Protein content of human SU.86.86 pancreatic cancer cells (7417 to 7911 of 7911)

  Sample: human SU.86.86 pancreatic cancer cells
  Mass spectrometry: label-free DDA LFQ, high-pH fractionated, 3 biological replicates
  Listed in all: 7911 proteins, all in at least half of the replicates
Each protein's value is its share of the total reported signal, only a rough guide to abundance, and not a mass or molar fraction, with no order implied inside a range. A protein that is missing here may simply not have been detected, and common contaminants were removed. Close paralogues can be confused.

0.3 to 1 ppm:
ABCA12; ABHD13; ABHD17B; ABHD18; ABHD4; ABHD5; ACBD6; ACD; ADAM23; ADGRA3; ALG14; ALKBH2; ALKBH4.
AMMECR1; AMPD2; ANGEL1; ANKRD12; ANKRD13A; ARAF; ARHGAP39; ARHGEF10; ARMC9; ARNT; ASB6; ATAT1; ATCAY.
ATP7A; ATXN7L3; AUH; AZGP1; BCL2L2; BICRAL; BLOC1S3; BLOC1S6; BOK; BRAF; BRI3; BRIP1; BRK1.
BRWD1; BRWD3; BST2; BTBD2; C14orf93; C18orf21; C1RL; C6orf136; C9orf72; CAPN15; CAPN7; CAPS; CAVIN2.
CBLC; CBX2; CCDC126; CCDC167; CCDC77; CCND3; CD302; CDC6; CDH5; CDKN1C; CENPL; CENPS; CEP120.
CEP76; CHFR; CHIC2; CHST6; CHSY1; CINP; CLCN5; CLDN10; CLN8; CLTCL1; CNKSR1; COMMD6; COMMD7.
CRACDL; CREB3L2; CROT; CRY1; CTDSPL; CUEDC1; CYB5R4; DCP2; DEAF1; DESI2; DGKZ; DHX58; DNAJC6.
DNAL1; DOCK2; DOLK; DPH1; DPH2; DUSP4; DYNC2I1; DZIP3; E2F3; EFNA5; EGFL7; ELOVL4; ENTPD7.
ERBB3; ERVMER34-1; FAHD2B; FAM174A; FAM185A; FAM210B; FAM234B; FBXL19; FBXO5; FBXW8; FGFRL1; FHIP1A; FOXJ2.
FRMD3; FZD2; GALNT13; GALNT16; GAMT; GAS2L3; GAS6; GGNBP2; GMNN; GNPTAB; GPX4; GREB1L; GRIK3.
GRTP1; GSTCD; HAUS1; HAUS3; HEATR5A; HIKESHI; HMGXB3; HNF4G; HPCAL4; HRH1; ICOSLG; IFI30; IFT74.
IGSF9; IKBKB; IKZF4; IL10RB; IL13RA1; IMMP2L; ING4; IPO13; IQSEC3; IRS2; ITGB1BP1; ITGB2; KALRN.
KBTBD8; KIAA0930; KIAA1958; KLF13; KLHL11; KLK11; KMT5C; LACC1; LAPTM4A; LCA5; LFNG; LIMD1; LIMD2.
LIN28B; LIN37; LNX2; LPIN3; LRIG3; LRR1; LRSAM1; LYSMD2; LZTS2; MAGEB1; MAGEC2; MAP3K11; MAP3K6.
MAP9; MAPK12; MARF1; MCM8; MDP1; MED13L; METTL17; METTL18; Mgu; MIGA2; MLLT10; MOSPD1; MPHOSPH9.
MR1; MRFAP1L2; MRTFB; MTERF1; MTM1; MTRF1L; MUS81; MYBL2; MYO3A; NAALADL2; NBPF9/NBPF8/NBPF10/…; NDST2; NEMP2.
NEUROD2; NFIL3; NKIRAS2; NLGN1; NLRP1; NOS1AP; NOTCH1; NPDC1; NR1H2; NUDT12; OTUB2; OXTR; PADI3/PADI1.
PAX9; PCBP4; PCED1B; PCMTD1; PERP; PGBD5; PHF19; PHF21A; PI4KB; PIK3CB; PLEKHB2; PLEKHN1; POGLUT2.
PPARG; PPIP5K2; PPM1D; PPP2R3A; PPP3CC; PRKRIP1; PRMT7; PRMT9; PTEN; PTGR2; PTOV1; PTPRH; PUS10.
PWWP2A; PWWP3A; R3HDM2; R3HDM4; RAB42; RAC3; RAD51D; RAPGEF2; RASAL1; RBBP8NL; RBL2; RBPMS; REST.
RFTN1; RGP1; RGS12; RHOD; RILPL1; RIMOC1; RINL; RIOK3; RMI2; RNF14; RNF170; RPGRIP1L; RPL22L1.
RPP21; RRM2B; RTN4R; RTP4; RUFY3; SAMD8; SAP30L; SAPCD2; SASS6; SBF2; SCOC; SCRN3; SDCCAG8.
SECISBP2L; SELENOM; SELENON; SERAC1; SFRP1; SGTB; SH3D19; SH3RF1; SHFL; SIDT1; SIX1; SKA1; SLAIN1.
SLC16A13; SLC16A7; SLC23A2; SLC25A26; SLC25A51; SLC29A3; SLC31A1; SLC36A4; SLC38A7; SLC44A3; SLC4A4; SMG6; SMIM7.
SMPDL3A; SNAP47; SNAPC4; SNPH; SNRNP48; SNX16; SOX13; SPDEF; SPIN2B/SPIN2A; SPIN4; SPTLC3; SREK1IP1; SSBP4.
ST3GAL6; STAT5A; STON2; STRIP2; STYX; SYNGR1; TARS3; TBC1D17; TBC1D22B; TCEAL3; TEAD3; TEDC2; TET2.
TGFA; THAP4; THEMIS2; TIGD2; TMCO4; TMCO6; TMEM102; TMEM163; TMEM17; TMEM175; TMEM200A; TNFSF11; TPCN2.
TRAF3IP2; TRAF6; TRAM2; TRAPPC2B/TRAPPC2; TRAPPC2L; TRAPPC8; TRIAP1; TRMT2B; TTC39A; TTC39B; TTL; TUBAL3; TULP3.
TUSC1; USP37; UTP14C; VLDLR; VWA1; WDCP; WHR1; WWC1; WWP1; XIAP; XPA; ZBED1; ZBTB33.
ZBTB39; ZBTB48; ZBTB5; ZC3H3; ZCCHC3; ZDBF2; ZDHHC18; ZDHHC21; ZFAND2B; ZFP36; ZFYVE26; ZNF202; ZNF319.
ZNF483; ZNF519/ZNF141/ZNF732/…; ZNF597; ZNF646; ZNF652; ZNF664; ZNF7; ZNF706; ZNF740; ZNRF1; ZSCAN18; ZZEF1.

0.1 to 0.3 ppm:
ABHD2; AEBP1; AGFG2; AGTPBP1; ARHGAP23; ARHGAP31; ARHGEF5; BTBD10; CAMKK2; CCHCR1; CDAN1; CLIC5; CPNE4; CUEDC2; CYP4X1; DAGLA; DENND6A; DESI1; DGKD; DPCD; FAM117B; FAM89A; FANCM; FEZ2; FRMPD1; GALNT11; GAS2L1.
GLRX2; GMCL1/GMCL2; GUCD1; HAUS8; HOXB13; HSPB8; IMPACT; INPP5A; IQSEC2; KCTD14; KLF12; LARGE2; MANBAL; MSANTD2; NDN; NEIL2; NFX1; PCDHGA1; PEX11G; PHKA2; PPP2R5B; PPTC7; RALGPS2; RNASEL; RNF115; ROR2; RYK.
SECISBP2; SENP2; SGK1; SIDT2; SIM2/SIM1; SLC25A28; SLC35B3; SLC35D2; SNX24; SUFU; SUV39H1; TAF13; TCN2; TFAP2A; TIAM1; TMEM248; TMTC4; TRAF4; TRAF5; TRIM3; TUB; TYRO3; UBA7; UBE3D; UVSSA; ZBTB38; ZNF174.
ZNF48; ZNF516; ZNF595; ZNF813/ZNF761; ZNF845/ZNF320.

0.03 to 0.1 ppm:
BTBD9; CEP78; ERICH5; PAIP2; SLC25A39; TRIM8; WWC3.